GIGYF2 GRB10-interacting GYF protein 2 in Homo sapiens (entries 1 to 287 of 862)

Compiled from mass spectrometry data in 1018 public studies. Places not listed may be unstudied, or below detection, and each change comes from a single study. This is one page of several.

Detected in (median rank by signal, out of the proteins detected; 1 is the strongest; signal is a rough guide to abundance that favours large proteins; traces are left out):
  KM12L4a cells | #320 of 5600 (1 study)
  embryoid bodies | #460 of 7200 (1 study)
  K029A cells | #480 of 6600 (1 study)
  urothelial cells | #520 of 7500 (1 study)
  NCI-H929 cells | #560 of 8500 (1 study)
  urothelial cells (Homo sapiens with BK polyomavirus) | #560 of 7500 (1 study)
  cultured breast cell line | #550 of 6900 (1 study)
  renal proximal tubular epithelial cells (Homo sapiens with BK polyomavirus) | #580 of 7500 (1 study)
  renal proximal tubular epithelial cells | #580 of 7500 (1 study)
  KBM-7 cells | #590 of 7500 (1 study)
  JJN-3 cells | #640 of 8400 (1 study)
  CHME3 cells | #450 of 3800 (1 study)
  cultured adipocytes | #560 of 6000 (1 study)
  HaCaT cells (Homo sapiens with Human alphaherpesvirus 1) | #590 of 5800 (1 study)
  A549 cells (Homo sapiens with Simian adenovirus Y25 with Severe acute respiratory syndrome coronavirus 2) | #700 of 6400 (1 study)
  OCI-Ly1 cells | #810 of 7900 (1 study)
  MRC-5 cells (Homo sapiens with Simian adenovirus Y25 with Severe acute respiratory syndrome coronavirus 2) | #710 of 5900 (1 study)
  fibroblasts (Homo sapiens with Murine respirovirus) | #850 of 7300 (1 study)
  RC-K8 cells | #880 of 7800 (1 study)
  Flp-In T-REx 293 cells | #920 of 8300 (1 study)
  fibroblasts (Homo sapiens with Human betaherpesvirus 5) | #870 of 6900 (1 study)
  HEK293T cells (Homo sapiens with Severe acute respiratory syndrome coronavirus 2) | #760 of 5200 (1 study)
  foreskin fibroblasts | #740 of 4900 (2 studies, 570 to 910)
  TIG-3 cells | #880 of 6700 (1 study)
  endothelial colony forming cells | #1000 of 8300 (1 study)
  GSC456 glioblastoma stem cells | #950 of 7000 (1 study)
  LNCaP AI cells | #930 of 6700 (1 study)
  GP2d cells | #910 of 6200 (1 study)
  SNU-C5 cells (Homo sapiens with Escherichia coli) | #1100 of 9100 (1 study)
  1321N1 cells | #1200 of 11000 (1 study)
  HFFF2 cells (Homo sapiens with Human betaherpesvirus 5) | #990 of 6800 (1 study)
  SNU-C5 cells | #1100 of 8000 (1 study)
  MD55A3 cells | #1100 of 7700 (1 study)
  SCaBER cells | #920 of 5400 (1 study)
  HFFF-TERT fibroblasts (Homo sapiens with Vaccinia virus) | #1100 of 6900 (2 studies, 670 to 1500)
  HFFF-TERT fibroblasts | #1100 of 6900 (2 studies, 670 to 1400)
  WM239A cells | #1100 of 7200 (1 study)
  testis | #980 of 5700 (1 study)
  U1 cells (Homo sapiens with Human immunodeficiency virus 1) | #1000 of 6400 (1 study)
  naive pluripotent stem cells | #860 of 4300 (1 study)
  1BR3-hTERT cells | #1100 of 7400 (1 study)
  ovarian clear cell carcinoma cells | #1000 of 6100 (1 study)
  EBC-1 cells | #940 of 5000 (2 studies, 600 to 1300)
  Tig120 fibroblasts | #790 of 3500 (1 study)
  iPSC-derived retinal pigment epithelium | #1200 of 7600 (1 study)
  hTERT RPE-1 cells | #1100 of 7100 (3 studies, 1000 to 1900)
  giant cell tumor of bone cells | #1100 of 7000 (1 study)
  SK-MEL-239 cells | #940 of 4700 (1 study)
  A1847 cells | #920 of 4400 (1 study)
  pericytes (Homo sapiens with Severe acute respiratory syndrome coronavirus 2) | #1100 of 6500 (1 study)
  HFFF-TERT fibroblasts (Homo sapiens with Human betaherpesvirus 5) | #1200 of 7000 (2 studies, 1000 to 1300)
  kidney tubular epithelial cells | #1400 of 9200 (1 study)
  293T cells (Homo sapiens with Severe acute respiratory syndrome coronavirus 2) | #1200 of 7600 (1 study)
  293T cells | #1200 of 7600 (1 study)
  H9 embryonic stem cells | #960 of 4600 (1 study)
  Hs 578T cells | #1100 of 5600 (2 studies, 690 to 1500)
  MRC-5 cells | #980 of 4700 (2 studies, 730 to 1200)
  pericytes (Homo sapiens with Human immunodeficiency virus 1 with Severe acute respiratory syndrome coronavirus 2) | #1200 of 6500 (1 study)
  NCI-H1568 cells | #1200 of 7200 (1 study)
  luminal progenitor cells | #1100 of 5800 (1 study)
  NALM-6 cells | #1300 of 8100 (1 study)
  SKOV3-IP1 cells | #1200 of 6300 (1 study)
  osteosarcoma cells | #1300 of 7100 (1 study)
  AC16 cells (Homo sapiens with Severe acute respiratory syndrome coronavirus 2) | #990 of 4400 (1 study)
  SK-N-SH cells (Homo sapiens with Severe acute respiratory syndrome coronavirus 2) | #1000 of 4600 (1 study)
  epithelial cells | #800 of 2900 (1 study)
  LM2 cells | #1300 of 7400 (1 study)
  SUM159PT cells | #1100 of 5600 (5 studies, 800 to 3200)
  CD8+ T cells | #820 of 2900 (1 study)
  mesangial cells | #1300 of 6800 (1 study)
  HFFF2 cells | #1300 of 6700 (1 study)
  HEK293T cells (Homo sapiens with Human immunodeficiency virus 1) | #430 of 800 (1 study)
  MCF7 and T47D cells | #1300 of 7400 (1 study)
  iPSC-derived astrocytes (Homo sapiens with JC polyomavirus) | #1300 of 7600 (1 study)
  MM6 cells | #1200 of 5900 (1 study)
  cancer cell lines | #1300 of 6900 (2 studies, 910 to 1700)
  osteoblasts | #1300 of 7100 (1 study)
  fibroblasts (Homo sapiens with human cytomegalovirus) | #1300 of 6600 (1 study)
  Mast97 cells | #1500 of 8700 (1 study)
  Mono-Mac-6 cells | #1200 of 6000 (1 study)
  KG-1a cells | #1200 of 6000 (1 study)
  HLE-B3 cells | #1100 of 4600 (1 study)
  stem cell-derived cerebral organoids | #1200 of 5600 (1 study)
  valve interstitial cells | #1400 of 7600 (1 study)
  SW620 cells | #1300 of 6500 (5 studies, 1200 to 2600)
  T2 cells | #1100 of 4700 (1 study)
  HEK293T cells (Homo sapiens with Human immunodeficiency virus 2) | #460 of 820 (1 study)
  SIG-M5 cells | #1200 of 5800 (1 study)
  RKO cells | #1200 of 5600 (8 studies, middle half 1100 to 1500)
  KG-1 cells | #1300 of 6000 (1 study)
  OVCAR-8 cells | #1300 of 6300 (2 studies, 1100 to 1500)
  KMS-34 cells | #1100 of 4700 (1 study)
  SK-MEL-28 cells | #1400 of 7000 (2 studies, 1000 to 1800)
  BJ-5ta cells | #1300 of 6400 (1 study)
  LS180 cells | #1700 of 11000 (1 study)
  SET-2 cells | #1300 of 5900 (1 study)
  hematopoietic stem cells | #1000 of 3500 (1 study)
  LN-18 cells | #810 of 2300 (1 study)
  MAST109 cells | #1600 of 8700 (1 study)
  Huh7 cells (Homo sapiens with Severe acute respiratory syndrome coronavirus 2) | #1300 of 5900 (2 studies, 1100 to 1500)
  induced pluripotent stem cells | #1400 of 7000 (20 studies, middle half 1100 to 1700)
  HEL92.1.7 cells | #1300 of 5800 (1 study)
  neuroblastoma cells | #1100 of 3800 (1 study)
  GAMG cells | #1500 of 7000 (2 studies, 1200 to 1700)
  lymphoma cell lines | #1700 of 9100 (1 study)
  BeWo b30 cells | #1100 of 4000 (1 study)
  U937 cells | #1300 of 5400 (6 studies, 1000 to 1600)
  HAP1 cells | #1500 of 7000 (12 studies, middle half 1100 to 1800)
  HCT-15 cells | #1400 of 5900 (2 studies, 580 to 2100)
  tumor | #1400 of 6200 (1 study)
  embryonic stem cells | #1500 of 7100 (6 studies, 600 to 2800)
  ERα-CALUX cells | #1200 of 4700 (1 study)
  KM12C cells | #1500 of 6800 (1 study)
  U-87 MG cells | #1500 of 7400 (3 studies, 1400 to 2500)
  UT-7 cells | #1400 of 5900 (1 study)
  A-498 cells | #1300 of 5300 (2 studies, 1000 to 1600)
  ML-2 cells | #1400 of 5800 (1 study)
  A549-ACE2 cells (Homo sapiens with Severe acute respiratory syndrome coronavirus 2) | #1400 of 5700 (3 studies, 700 to 1600)
  PSN1 cells | #1700 of 8900 (1 study)
  OCI-AML5 cells | #1400 of 5900 (1 study)
  urothelial tumoroids | #1100 of 3800 (1 study)
  SD-1 cells | #1400 of 5700 (1 study)
  breast cell lines | #890 of 2300 (1 study)
  HCCLM3 cells | #1400 of 5800 (1 study)
  endothelial cells | #1200 of 4300 (1 study)
  NT2-D1 cells | #1300 of 4800 (1 study)
  BT-549 cells | #1600 of 7000 (3 studies, 1300 to 1600)
  A549-ACE2 cells | #1400 of 5700 (3 studies, 700 to 1600)
  MOLT-4 cells | #1400 of 5600 (2 studies, 820 to 2000)
  SCC61 cells | #1100 of 3300 (1 study)
  HUVEC-CS cells | #1400 of 5900 (1 study)
  EOL-1 cells | #1400 of 5900 (1 study)
  KCNR cells | #1800 of 8700 (1 study)
  NB1 cells | #1700 of 8300 (2 studies, 1100 to 2400)
  OCI cells | #1000 of 2900 (1 study)
  PNT1A cells | #1400 of 5300 (1 study)
  HEK293A cells | #1300 of 4400 (1 study)
  OCI-AML3 cells | #1300 of 4300 (3 studies, 1200 to 2300)
  Flp-In 293 cells | #1700 of 7700 (1 study)
  HEK293T cells | #1400 of 5300 (45 studies, middle half 980 to 1900)
  A549-hACE2 cells (Homo sapiens with Severe acute respiratory syndrome coronavirus 2) | #1600 of 6700 (1 study)
  bone marrow plasma cells | #1400 of 4900 (2 studies, 900 to 1800)
  KM12SM cells | #1600 of 6700 (1 study)
  RS4;11 cells | #1500 of 5800 (1 study)
  LX-2 cells | #1700 of 7300 (2 studies, 1400 to 2000)
  trophectoderm stem cells | #1100 of 3000 (1 study)
  A549 cells (Homo sapiens with Human adenovirus C serotype 5) | #1500 of 5600 (1 study)
  T-REx-293 cells | #1600 of 7100 (2 studies, 1400 to 1900)
  HMC3 cells | #1800 of 8100 (2 studies, 1500 to 2000)
  ChiPS4 cells | #1200 of 3900 (1 study)
  aortic endothelial cells | #1500 of 6100 (2 studies, 880 to 2200)
  cultured cancer cells | #1800 of 8300 (1 study)
  Patu-T cells | #1000 of 2800 (1 study)
  RPTEC/TERT1 cells | #1300 of 4000 (1 study)
  A549-hACE2 cells | #1600 of 6700 (1 study)
  cholangiocytes | #1700 of 7500 (1 study)
  SNU-387 cells | #1600 of 6300 (2 studies, 770 to 2400)
  SKM-1 cells | #1600 of 6000 (1 study)
  high-grade glioma | #1400 of 4600 (1 study)
  N/TERT keratinocytes | #1400 of 4700 (1 study)
  MEL202 R625G-DEG cells | #1800 of 7900 (1 study)
  EGI-1 cells | #1600 of 5800 (1 study)
  Ewing sarcoma cells | #1700 of 7300 (1 study)
  SaOS-2 cells | #1700 of 7000 (1 study)
  lentoid bodies | #1900 of 8700 (1 study)
  low-grade serous ovarian cancer cells | #1200 of 3400 (1 study)
  pericytes | #1700 of 6500 (1 study)
  PLB-985 cells | #1600 of 5900 (1 study)
  mesenchymal stem cells | #1700 of 6900 (2 studies, 1600 to 1900)
  Huh7 cells (Homo sapiens with MERS coronavirus) | #1700 of 6900 (1 study)
  D283 Med cells | #2000 of 9600 (1 study)
  QBI-293 cells | #1700 of 7000 (1 study)
  A2780 cells | #1600 of 6100 (4 studies, 770 to 2300)
  trophoblast stem cells | #1500 of 5200 (2 studies, 840 to 2200)
  glioblastoma cells | #1700 of 6800 (4 studies, 850 to 3100)
  LS1034 cells | #1900 of 7900 (1 study)
  Huh-7 Lunet cells | #1100 of 2700 (1 study)
  RD cells | #1900 of 7700 (2 studies, 1500 to 2200)
  liver spheroids | #1600 of 5900 (1 study)
  MV4-11 cells | #1700 of 6300 (6 studies, 1300 to 2600)
  gastric cancer cell lines | #1800 of 7500 (1 study)
  A549-ACE2 cells (Homo sapiens with Severe acute respiratory syndrome-related coronavirus) | #1600 of 5700 (1 study)
  dermal microvascular endothelial cells | #1700 of 6700 (2 studies, 1000 to 2500)
  HFE145 cells | #1000 of 2400 (1 study)
  SW480 and SW620 cells | #1300 of 3700 (1 study)
  DKFZ-BT40 cells | #1600 of 5600 (1 study)
  A549 cells (Homo sapiens with Influenza B virus) | #1600 of 5300 (1 study)
  BE(2)-C cells | #1600 of 5400 (2 studies, 1500 to 1700)
  MM.1S cells | #1600 of 5600 (8 studies, middle half 1400 to 2000)
  intestinal epithelial cell monolayers | #1600 of 5500 (1 study)
  A549 cells | #1700 of 6300 (26 studies, middle half 1000 to 2000)
  Hep3B2.1-7 cells | #1800 of 6600 (1 study)
  bronchial epithelial cells (Homo sapiens with Severe acute respiratory syndrome coronavirus 2) | #1600 of 5400 (1 study)
  iPS cells | #1400 of 3800 (4 studies, 1300 to 2100)
  urothelial tumor cells | #1300 of 3700 (1 study)
  A549 cells (Homo sapiens with Influenza A virus) | #1800 of 7100 (4 studies, 1100 to 3000)
  PL-21 cells | #1700 of 5700 (1 study)
  prefrontal cortex | #2000 of 8500 (1 study)
  cancer-associated fibroblasts | #1800 of 6700 (2 studies, 1600 to 2000)
  1411H cells | #1000 of 2100 (1 study)
  pancreatic neuroendocrine neoplasm | #1900 of 7000 (1 study)
  HEL cells | #1600 of 5500 (1 study)
  iPSC-derived neuronal cells | #1900 of 7600 (1 study)
  bone marrow stromal stem cells | #1300 of 3700 (1 study)
  VL-17A cells | #1700 of 6100 (1 study)
  HEK293 cells | #1700 of 6000 (46 studies, middle half 1100 to 2200)
  UPMD2 cells | #1300 of 3200 (1 study)
  U251 cells | #1600 of 5400 (3 studies, 1600 to 2200)
  SW1990 cells | #1900 of 7000 (1 study)
  HCT116 cells | #1600 of 5400 (32 studies, middle half 1400 to 1800)
  UPMM2 cells | #1200 of 3000 (1 study)
  skeletal muscle myotubes | #1300 of 3400 (2 studies)
  MDA-MB-468 cells | #1700 of 5600 (5 studies, 1300 to 3500)
  MFM223 and MDA-MB-231 cells | #1900 of 6900 (1 study)
  LUHMES cells | #1500 of 4700 (2 studies, 1300 to 1800)
  Huh7 cells | #1900 of 7300 (10 studies, middle half 1600 to 2300)
  aortic smooth muscle cells | #1600 of 5300 (1 study)
  PC-3 cells | #1800 of 6400 (9 studies, middle half 1700 to 1900)
  N/TERT-1 keratinocytes | #1900 of 6900 (1 study)
  AC16 cells | #1800 of 6500 (2 studies, 1400 to 2300)
  Panc-1 cells | #1800 of 6600 (5 studies, 1200 to 3500)
  SU.86.86 cells | #2000 of 7900 (1 study)
  VM-Cub-1 cells | #1100 of 2400 (1 study)
  neural stem cells | #2100 of 8400 (2 studies, 2000 to 2200)
  C-28/I2 cells | #1400 of 3800 (1 study)
  bronchial epithelial cells | #1400 of 3600 (2 studies, 1000 to 1800)
  H1299 cells | #2000 of 7300 (3 studies, 1500 to 2200)
  CHP-212 cells | #1000 of 1900 (1 study)
  iPSC-derived neural cells | #2100 of 8300 (1 study)
  SW480 cells | #1900 of 6900 (7 studies, 950 to 3500)
  RPE1 cells | #1400 of 3800 (4 studies, 1100 to 1700)
  MDA-MB-435 cells | #1100 of 2000 (1 study)
  SEM cells | #2100 of 8100 (1 study)
  HFF-1 cells (Homo sapiens with Human betaherpesvirus 5) | #1700 of 5100 (1 study)
  colorectal cancer organoids | #1800 of 6200 (3 studies, 1800 to 3100)
  LN-229 cells | #1300 of 2900 (1 study)
  THP-1 cells | #1600 of 4400 (17 studies, middle half 1300 to 1900)
  A431 cells | #2100 of 8000 (2 studies, 1600 to 2600)
  UPMM3 cells | #1300 of 3200 (1 study)
  ReN-derived astrocytes | #1100 of 2300 (1 study)
  MIA PaCa-2 cells | #1800 of 5600 (10 studies, middle half 1200 to 2200)
  LS174T cells | #1600 of 4700 (2 studies, 1600 to 1700)
  BT-20 cells | #1800 of 6000 (2 studies, 1000 to 2600)
  SK-OV-3 cells | #1500 of 3900 (5 studies, 590 to 2400)
  bone marrow mesenchymal stem cells | #1800 of 5500 (2 studies, 1000 to 2500)
  HaCaT cells | #1800 of 5800 (5 studies, 560 to 2600)
  iPSC-derived astrocytes | #2000 of 6800 (4 studies, 1600 to 3200)
  bronchial epithelial cells (Homo sapiens with Severe acute respiratory syndrome-related coronavirus) | #1800 of 5400 (1 study)
  H226 cells | #1300 of 3100 (1 study)
  HEK293 Flp-In cells | #2200 of 8400 (1 study)
  colon organoids | #1800 of 5400 (2 studies, 1200 to 2300)
  U2OS cells | #1800 of 5400 (17 studies, middle half 1400 to 2300)
  LP-1 cells | #2200 of 8100 (1 study)
  DAOY cells | #1900 of 5900 (2 studies, 1600 to 2200)
  Jurkat cells | #1900 of 6200 (17 studies, middle half 1600 to 2200)
  BLM cells | #2100 of 7700 (1 study)
  adrenal gland | #1900 of 6300 (3 studies, 640 to 2100)
  neural progenitor cells | #2100 of 7300 (3 studies, 2100 to 2400)
  MCF-7 cells | #1800 of 5400 (25 studies, middle half 1400 to 2100)
  HGEK-16 gingival keratinocytes (Homo sapiens with Aggregatibacter aphrophilus with Aggregatibacter actinomycetemcomitans) | #1400 of 3300 (1 study)
  lymphoblastoid cells | #1500 of 3600 (2 studies, 1200 to 1800)
  HBEC3-KT cells | #1700 of 4600 (1 study)
  Ramos cells | #1800 of 5500 (4 studies, 750 to 2500)
  K562 cells | #1900 of 6100 (21 studies, middle half 1800 to 2700)
  MCF10A cells | #2000 of 6300 (7 studies, 1400 to 3200)
  HPAC cells | #1900 of 6100 (1 study)
  HGEK-16 gingival keratinocytes | #1400 of 3100 (1 study)
  NB4 cells | #1700 of 4900 (2 studies, 1200 to 2200)
  brain endothelial cells | #2300 of 8500 (1 study)
  SCC13 cells | #1600 of 4400 (1 study)
  OPM-2 cells | #2200 of 8100 (1 study)
  HT-1080 cells | #1800 of 5000 (5 studies, 1400 to 3200)
  metastatic pancreatic ductal adenocarcinoma tumor | #2100 of 7000 (1 study)
  trophectoderm-like cells | #2300 of 8600 (1 study)
  KYSE-270 cells | #2300 of 8300 (1 study)
  SNU-423 cells | #2000 of 6600 (1 study)
  enteroids | #2000 of 6300 (1 study)
  RH36 cells | #1600 of 4300 (1 study)
  AGS cells | #1800 of 5300 (3 studies, 930 to 2200)
  22Rv1 cells | #1800 of 5100 (8 studies, middle half 1400 to 2000)
  AsPC-1 cells | #1800 of 5300 (2 studies, 1500 to 2200)
  breast tumor | #1700 of 4700 (4 studies, 1400 to 2300)
  SK-MEL-147 cells | #2300 of 8000 (1 study)
  Huh7 cells (Homo sapiens with SARS coronavirus) | #2000 of 6500 (1 study)
  JeKo-1 cells | #1900 of 5500 (1 study)
  colon cancer cells | #2000 of 6100 (1 study)
  KM12 cells | #1900 of 5500 (2 studies, 1600 to 2100)